## Mus musculus Fetub – Fetuin-B

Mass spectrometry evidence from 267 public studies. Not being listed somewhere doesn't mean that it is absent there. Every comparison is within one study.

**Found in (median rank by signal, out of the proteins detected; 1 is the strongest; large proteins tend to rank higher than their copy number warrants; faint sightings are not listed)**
ascites  rank 38 of 1500 (2 studies, 28 to 49)
saliva  rank 53 of 2700 (1 study)
efferent mesenteric lymph  rank 33 of 350 (1 study)
blood plasma  rank 46 of 440 (19 studies, middle half 38 to 54)
afferent mesenteric lymph  rank 42 of 330 (1 study)
synovial fluid  rank 100 of 2000 (1 study)
bronchoalveolar lavage fluid  rank 65 of 690 (4 studies, 40 to 180)
blood serum  rank 54 of 350 (7 studies, 32 to 67)
blood plasma (Mus musculus with Candida albicans)  rank 64 of 450 (1 study)
subcutaneous white adipose tissue  rank 280 of 6100 (3 studies, 260 to 390)
peritoneal fluid  rank 49 of 160 (1 study)
cerebrospinal fluid  rank 120 of 900 (8 studies, middle half 72 to 130)
gonadal adipose tissue  rank 440 of 6400 (1 study)
oral lavage  rank 81 of 200 (1 study)
bloodstream-form parasites (Trypanosoma brucei brucei with Mus musculus)  rank 440 of 5300 (1 study)
urine  rank 260 of 1300 (2 studies, 160 to 360)
visceral adipose tissue  rank 700 of 6300 (2 studies, 290 to 1100)
tendon  rank 490 of 3000 (2 studies, 320 to 660)
subcutaneous adipose tissue  rank 760 of 6200 (2 studies, 290 to 1200)
epididymal white adipose tissue  rank 690 of 4800 (5 studies, 360 to 1600)
sciatic nerve  rank 880 of 6400 (5 studies, 640 to 1700)
gonadal white adipose tissue  rank 360 of 1000 (1 study)
amniotic fluid  rank 280 of 530 (1 study)
brain interstitial fluid  rank 280 of 510 (1 study)
feces (microbial community with Mus musculus)  rank 340 of 750 (1 study)
mammary xenograft tumor (Homo sapiens with Mus musculus)  rank 1200 of 8100 (1 study)
neuroblastoma tumor  rank 1200 of 8200 (2 studies, 1100 to 1300)
aorta  rank 830 of 3600 (5 studies, 470 to 2900)
abscess interface (Mus musculus with Staphylococcus aureus)  rank 680 of 2200 (1 study)
paw skin  rank 1300 of 6900 (2 studies, 1100 to 1500)
adipose tissue  rank 1200 of 6500 (1 study)
brown adipose tissue  rank 1000 of 4300 (11 studies, middle half 770 to 1700)
right atrium  rank 1300 of 5500 (2 studies, 1100 to 1400)
intestinal crypts  rank 1100 of 4100 (1 study)
stomach  rank 1500 of 7700 (3 studies, 1200 to 1800)
left atrium  rank 1300 of 5300 (2 studies, 1200 to 1400)
ovary  rank 1600 of 6900 (2 studies, 1400 to 1800)
rectus femoris muscle  rank 1000 of 2700 (1 study)
soleus muscle  rank 1400 of 4500 (6 studies, 310 to 1900)
muscle-tendon junction  rank 1200 of 3400 (1 study)
bone marrow  rank 1900 of 7600 (2 studies, 1400 to 2400)
lung  rank 1600 of 5700 (19 studies, middle half 980 to 2100)
heart  rank 1400 of 3800 (28 studies, middle half 890 to 1900)
large intestine  rank 1900 of 7300 (1 study)
lung tumor  rank 1500 of 4400 (1 study)
muscle  rank 1300 of 3500 (1 study)
pancreatic ductal adenocarcinoma xenograft (Homo sapiens with Mus musculus)  rank 1300 of 2800 (1 study)
thoracic aorta  rank 2100 of 7900 (1 study)
skeletal muscle  rank 1500 of 3700 (11 studies, middle half 1200 to 1800)
kidney  rank 1900 of 5800 (18 studies, middle half 1300 to 3300)
right ventricle  rank 1800 of 5000 (2 studies, 1600 to 2000)
heart left ventricle  rank 1900 of 5000 (3 studies, 1400 to 2700)
heart infarct border zone  rank 1400 of 2900 (1 study)
gastrocnemius muscle  rank 1600 of 3800 (4 studies, 880 to 2000)
left ventricle  rank 1900 of 4900 (4 studies, 1300 to 2800)
liver  rank 2000 of 5100 (69 studies, middle half 1500 to 2500)
quadriceps muscle  rank 1800 of 4200 (2 studies, 1700 to 1900)
diaphragm  rank 2200 of 6100 (1 study)
skin  rank 1500 of 2600 (4 studies, 1100 to 3600)
tibialis anterior muscle  rank 1600 of 2800 (1 study)
spleen  rank 2800 of 8100 (7 studies, 1700 to 4400)
hepatocytes  rank 2600 of 6600 (3 studies, 2500 to 4400)
testis  rank 2300 of 5200 (7 studies, 1100 to 2600)
small intestine  rank 2500 of 6000 (2 studies, 1700 to 3300)
colon  rank 2100 of 3900 (7 studies, 1600 to 4200)
pancreas  rank 2900 of 7400 (2 studies, 2700 to 3100)
back skin  rank 2000 of 3600 (1 study)
jejunum  rank 3000 of 7600 (2 studies, 2700 to 3300)
intestine  rank 3000 of 7600 (3 studies, 1700 to 3100)
sublingual gland  rank 2200 of 3900 (1 study)
submandibular gland  rank 2200 of 3900 (1 study)
peripheral nerve  rank 2000 of 2900 (1 study)
forepaw  rank 2200 of 3500 (1 study)
dorsal root ganglion  rank 3700 of 8800 (2 studies, 2900 to 4400)
primary hepatocytes  rank 2800 of 4900 (2 studies, 2600 to 3000)
thymus  rank 3600 of 7900 (2 studies, 3400 to 3900)
cerebellum  rank 3300 of 6000 (3 studies, 2000 to 3600)
cortex  rank 4300 of 6700 (1 study)
brain  rank 4900 of 7900 (4 studies, 3500 to 6400)
gonadal white adipocytes  rank 5100 of 7600 (1 study)

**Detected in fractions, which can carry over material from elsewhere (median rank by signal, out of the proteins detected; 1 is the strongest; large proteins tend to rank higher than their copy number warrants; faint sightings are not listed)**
blood serum, glycoprotein enrichment  rank 13 of 600 (1 study)
blood serum, HDL  rank 44 of 610 (1 study)
blood serum, VLDL  rank 68 of 960 (1 study)
blood serum, depleted of abundant proteins  rank 66 of 680 (4 studies, 42 to 250)
blood plasma, extracellular vesicles  rank 130 of 670 (1 study)
liver, extracellular matrix  rank 410 of 2800 (1 study)
Engelbreth-Holm-Swarm sarcoma, extracellular matrix  rank 490 of 1600 (1 study)

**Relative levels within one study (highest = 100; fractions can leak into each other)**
cerebellum 100, cerebral cortex 51, hippocampus 48
liver 100, kidney 89, brain 26
subcutaneous white adipose tissue 100, gonadal adipose tissue 53, heart 42, skeletal muscle 39, down to brain 4
sciatic nerve 100, paw skin 41, dorsal root ganglion 16

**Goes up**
amniotic fluid of mouse fetuses; day 17 vs day 15: 7.6× (n=3)
amniotic fluid of mouse fetuses; day 17 vs day 11: 9.3× (n=3)
serum of mice; H. pylori gavage (4 weeks) vs water gavage: 2× (n=6)
tibial bone marrow of adult male C57BL/6JCrl mice; adenine-induced chronic kidney disease vs control diet, both vehicle-treated: 2.2× (n=5)
brain of C57BL/6J mice; 4 weeks vs 1 week of age: 3.5× (n=9)
forepaws of mice; RDEB vs wild type, 10 weeks old: 2.7× (n=3)
kidney of adult mice; unilateral ureteral obstruction vs sham operation: 16× (n=5)
kidney of male mice; ischemia-reperfusion injury vs sham, both on control diet: 7.5× (n=3)
kidney of male mice; ischemia-reperfusion injury vs sham, both on methionine-deprived diet: 2.9× (n=3)
mitochondria isolated from liver of adult C3H/HeJ mice; DEN-induced tumor vs saline-treated liver: 4.5× (n=8)
mitochondria isolated from liver of adult C3H/HeJ mice; DEN-induced tumor vs nontumor tissue of DEN-treated mice: 3.7× (n=9)
liver of BALB/c nude mice; SEKI melanoma xenograft cachexia vs tumour-free controls, females: 1.4× (n=2)
liver of BALB/c nude mice; SEKI melanoma xenograft cachexia vs tumour-free controls, males: 1.4× (n=2)
cytoplasmic fraction of livers from 3-month-old C57BL/6 mice; hepatocyte-specific Atg7 knockout vs control: 1.7×
liver of adult male CD2F1 mice; C26 tumour-bearing cachexia vs PBS control, both vehicle-treated: 2× (n=4)
whole lung of C57BL/6 mice; old (24 months) vs young (3 months): 2.5× (n=4)
lung tissue of mice; bleomycin-induced fibrosis at day 28 vs healthy day 0: 1.8× (n=4)
lung tissue of mice; bleomycin vs saline, in Vcan heterozygous mice: 3× (n=3)
lung of adult C57BL/6J mice; bleomycin (21 days) vs PBS, in wild type: 2.5× (n=3)
pancreas of mice; cerulein-induced acute pancreatitis vs sham: 2.9× (n=6)
right ventricle of mice; Pkp2 conditional knockout vs control: 1.5× (n=5)
back skin of mice; old vs young: 1.8× (n=4)
skin of mice; skin incision vs sham: 2.7× (n=3)
back skin of adult mice; imiquimod with vehicle gel vs vehicle gel only: 1.8× (n=6)
tears of adult female mice; corneal abrasion (18 h) vs basal, in Pax6+/- mutant mice: 33× (n=5)
ventricular septum of male C57BL/6J mice; old (20 months) vs young (3 months): 1.5× (n=5)

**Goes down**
blood plasma of C57BL/6 (Black) mice; 5 days after Trypanosoma brucei brucei infection vs before infection, in control Black mice: 3.2× (n=4)
blood plasma of haptoglobin-knockout mice; 5 days after Trypanosoma brucei brucei infection vs before infection, in haptoglobin-knockout mice: 2.4× (n=4)
epididymal visceral white adipose tissue of mice; 4 weeks high-fat diet then 4 weeks chow vs 8 weeks regular chow: 2× (n=5)
intestinal epithelial cells isolated from the colon of mice; wild-type Citrobacter rodentium infection vs uninfected: 1.4× (n=2)
kidney of C57BL/6J mice; 4 weeks vs 1 week of age: 1.7× (n=10)
kidney of male mice; methionine-deprived diet vs control diet, both after ischemia-reperfusion injury: 2.4× (n=3)
liver of mice; HPRT1 DsiRNA lipid nanoparticles vs no lipid nanoparticles, LDLR knockout: 2.1× (n=3)
livers of adult female mice after 24 h fasting; hepatocyte Tsc1 knockout vs wild type: 1.5× (n=4)
livers of adult female mice after 24 h fasting; hepatocyte Tsc1 knockout with RagA GTP vs wild type: 1.5× (n=4)
liver of mice; liver-specific Lonp1 knockout vs wild type: 2.2× (n=3)
liver of mice; partial hepatectomy vs control: 1.6× (n=7)
lung of adult C57BL/6J mice; Adh5 knockout vs wild type, both bleomycin-treated: 2.1× (n=3)

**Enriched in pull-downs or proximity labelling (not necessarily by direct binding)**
lysosome immunoprecipitates from liver of adult mice; LysoTag (L+) lysosome IP vs control (L-) IP: 35× (n=3)
anti-FLAG pull-downs from testis nuclear extracts of adult mice; Flag-EZH1 pull-down vs untagged control: quantified only in EZH1-Flag (n=3)

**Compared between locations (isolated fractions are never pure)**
Mus musculus; dorsal spinal cord vs dorsal root ganglia: quantified only in DRG (n=6)
Mus musculus; kidney vs brain: 3.4× higher (n=2)
Mus musculus; liver vs brain: 3.9× higher (n=2)
Mus musculus nuclear extract; lung vs liver, ZT7: 5.6× higher (n=3)
heart tissue of mice; right atrium vs right ventricle: 1.9× higher (n=3)
soleus muscle of mice, dissected into parts; tendon vs central muscle: 2.8× higher (n=4)
soleus muscle of mice, dissected into parts; tendon vs muscle-tendon junction: 6.2× higher (n=4)

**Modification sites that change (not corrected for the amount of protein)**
T295 O-GalNAc glycosylation (Q9QXC1): submandibular gland of six-month-old female mice; Galnt3 knockout vs wild type: 1.3× lower (n=2)
T295 O-GalNAc glycosylation (Q9QXC1): submandibular gland of six-month-old male mice; Galnt3 knockout vs wild type: 1.6× lower (n=2)